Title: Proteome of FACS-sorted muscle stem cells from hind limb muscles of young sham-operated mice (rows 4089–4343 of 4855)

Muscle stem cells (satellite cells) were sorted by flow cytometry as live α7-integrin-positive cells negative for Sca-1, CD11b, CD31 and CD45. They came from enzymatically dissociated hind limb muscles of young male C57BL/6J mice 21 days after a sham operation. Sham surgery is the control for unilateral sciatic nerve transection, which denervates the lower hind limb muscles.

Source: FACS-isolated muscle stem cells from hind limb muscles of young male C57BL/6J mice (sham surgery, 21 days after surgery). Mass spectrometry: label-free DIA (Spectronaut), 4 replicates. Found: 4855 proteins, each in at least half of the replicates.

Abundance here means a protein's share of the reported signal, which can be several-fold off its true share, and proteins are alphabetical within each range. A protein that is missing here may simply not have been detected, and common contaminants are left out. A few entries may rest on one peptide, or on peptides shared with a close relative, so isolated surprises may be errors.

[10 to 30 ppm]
symbol	protein id
Abcd3	P55096
Abhd4	Q8VD66
Abhd6	Q8R2Y0
Acbd6	Q9D061
Afap1	Q80YS6
Agfg2	Q80WC7
Agpat4	Q8K4X7
Alg13	Q9D8C3
Anapc5	Q8BTZ4
Angel2	Q8K1C0
Angptl2	Q9R045
Ankmy2	Q3TPE9
Ankrd44	B2RXR6
Ap3b2	Q9JME5
Appl2	Q8K3G9
Aptx	Q7TQC5
Arf2	Q8BSL7
Arhgap5	P97393
Arhgef40	Q3UPH7
Arl5c/Arl5a/Arl5b	Q6P068
Atg4b	Q8BGE6
Atg5	Q99J83
Atp6ap1	Q9R1Q9
Atxn2	O70305
Bcas1	Q80YN3
Bcl2	P10417
Bpgm	P15327
Brk1	Q91VR8
Caskin2	Q8VHK1
Ccdc51	Q3URS9
Cdc27	A2A6Q5
Cdk13	Q69ZA1
Cisd3	B1AR13
Cluh	Q5SW19
Cnnm3	Q32NY4
Cnot7	Q60809
Cog8	Q9JJA2
Commd8	Q9CZG3
Cpox	P36552
Cradd	O88843
Creg1	O88668
Cryzl1	Q921W4
Ctsh	P49935
Cwc25	Q9DBF7
Cxcr4	P70658
Cxxc1	Q9CWW7
Daxx	O35613
Dcn	P28654
Ddrgk1	Q80WW9
Dennd4c	A6H8H2
Dhx29	Q6PGC1
Dhx8	A2A4P0
Dlgap4	B1AZP2
Dnajc2	P54103
Dnajc5	P60904
Dnase1l1	Q9D7J6
Dph5	Q9CWQ0
Dtx3l	Q3UIR3
Dxo	O70348
Efl1	Q8C0D5
Eif2b1	Q99LC8
Eif4enif1	Q9EST3
Elof1	P60003
Emc10	Q3TAS6
Erbin	Q80TH2
Eva1b	Q8K2Y3
F13a1	Q8BH61
Fam114a2	Q8VE88
Fbxl20	Q9CZV8
Fbxo6	Q9QZN4
Fcf1	Q9CTH6
Fer	P70451
Fhod1	Q6P9Q4
Flt4	P35917
Fndc3b	Q6NWW9
Fntb	Q8K2I1
Foxo1	Q9R1E0
Fv4	P10404
Gabarapl2	P60521
Gcsh	Q91WK5
Gda	Q9R111
Ggct	Q9D7X8
Glb1	P23780
Glrx5	Q80Y14
Glt8d1	Q6NSU3
Gnpnat1	Q9JK38
Gpalpp1	Q69ZC8
Gpr107	Q8BUV8
Gtf2h2	Q9JIB4
H2bc18	Q64525
Hbs1l	Q69ZS7
Hcfc2	Q9D968
Hdac4	Q6NZM9
Ikbkg	O88522
Imp4	Q8VHZ7
Ing4	Q8C0D7
Ints6	Q6PCM2
Ints7	Q7TQK1
Iqsec1	Q8R0S2
Irak3	Q8K4B2
Irf2bp1	Q8R3Y8
Irf9	Q61179
Irs1	P35569
Isca2	Q9DCB8
Itgb5	O70309
Kbtbd11	Q8BNW9
Kcnn3	P58391
Klf3	Q60980
Kpna6	O35345
Lipa	Q9Z0M5
Lnpk	Q7TQ95
Lrch3	Q8BVU0
Man2a1	P27046
Map4k5	Q8BPM2
Mbd3	Q9Z2D8
Mcur1	Q9CXD6
Med21	Q9CQ39
Meox2	P32443
Mfn1	Q811U4
Mib1	Q80SY4
Mmab	Q9D273
Mospd2	Q9CWP6
Mphosph6	Q9D1Q1
Mrpl21	Q9D1N9
Mrpl27	Q99N92
Mrpl45	Q9D0Q7
Mrpl47	Q8K2Y7
Mrpl48	Q8JZS9
Mrpl9	Q99N94
Mrps18a	Q99N85
Msl1	Q6PDM1
Msrb2	Q78J03
Mt2	P02798
Mtr	A6H5Y3
Mvd	Q99JF5
Myh14	Q6URW6
Naa30	Q8CES0
Nbn	Q9R207
Ndufaf7	Q9CWG8
Nebl	Q9DC07
Neil2	Q6R2P8
Nmral1	Q8K2T1
Noc2l	Q9WV70
Nop14	Q8R3N1
Nop9	Q8BMC4
Notch2	O35516
Nsun5	Q8K4F6
Ntmt1	Q8R2U4
Nudt2	P56380
Nufip2	Q5F2E7
Osbpl11/Osbpl10	Q8CI95
Pacs1	Q8K212
Paox	Q8C0L6
Paxip1	Q6NZQ4
Pcmtd2	Q8BHD8
Pcnt	P48725
Pdk4	O70571
Phf10	Q9D8M7
Pi4k2a	Q2TBE6
Pkn1	P70268
Plekho2	Q8K124
Plxdc2	Q9DC11
Pom121	Q8K3Z9
Pou2f1	P25425
Ppp4r3b	Q922R5
Ppp6r1	Q7TSI3
Prpf18	Q8BM39
Prune1	Q8BIW1
Prxl2b	Q9DB60
Psme3ip1	Q91WE2
Psmg3	Q9CZH3
Pum2	Q80U58
Q5EBG8	Q5EBG8
Rab3gap1	Q80UJ7
Ralbp1	Q62172
Rbbp6	P97868
Rbx1	P62878
Rcor1	Q8CFE3
Rilpl1	Q9JJC6
Riox1	Q9JJF3
Riox2	Q8CD15
Rnf114	Q9ET26
Rnf213	E9Q555
Rpp14	Q9CQH8
Rpp38	Q80UU2
Rrp36	Q3UFY0
Rrp7a	Q9D1C9
Rsrc2	A2RTL5
Rsrp1	Q3UC65
Rtf2	Q99K95
Rtn4ip1	Q924D0
S100a14	Q9D2Q8
Sat2	Q6P8J2
Scai	Q8C8N2
Scamp2	Q9ERN0
Sel1l	Q9Z2G6
Senp1	P59110
Senp3	Q9EP97
Sh2b1	Q91ZM2
Shoc2	O88520
Sirt1	Q923E4
Skt	A2AQ25
Slc20a2	Q80UP8
Smap1	Q91VZ6
Smg9	Q9DB90
Smim1	P0C8K7
Smpdl3b	P58242
Spats2	Q8K1N4
Spg21	Q9CQC8
Stat6	P52633
Stbd1	Q8C7E7
Stx6	Q9JKK1
Sugp1	Q8CH02
Syde1	Q9DBZ9
Syf2	Q9D198
Sync	Q9EPM5
Taf9b	Q6NZA9
Tap2	P36371
Tbc1d5	Q80XQ2
Tbcc	Q8VCN9
Tcp11l1	Q8BTG3
Tdrd7	Q8K1H1
Them6	Q80ZW2
Tmem168	Q91VX9
Tmem186	Q9CR76
Tmem245	B1AZA5
Tnpo2	Q99LG2
Tprg1l	Q9DBS2
Tradd	Q3U0V2
Trappc6b	Q9D289
Trim32	Q8CH72
Trmt10c	Q3UFY8
Trmt6	Q8CE96
Tsen34	Q8BMZ5
Tshz3	Q8CGV9
Tubgcp2	Q921G8
Txndc16	Q7TN22
Tyw1	Q8BJM7
Ube2d1	P61080
Ube4b	Q9ES00
Usp8	Q80U87
Utp15	Q8C7V3
Vcpip1	Q8CDG3
Vti1a	O89116
Wapl	Q65Z40
Washc4	Q3UMB9
Washc5	Q8C2E7
Wbp4	Q61048
Wdr44	Q6NVE8
Wdr55	Q9CX97
Xpot	Q9CRT8
Xrn1	P97789
Zhx1	P70121
Znf771	Q8BJ90
Znf787	Q8BIF9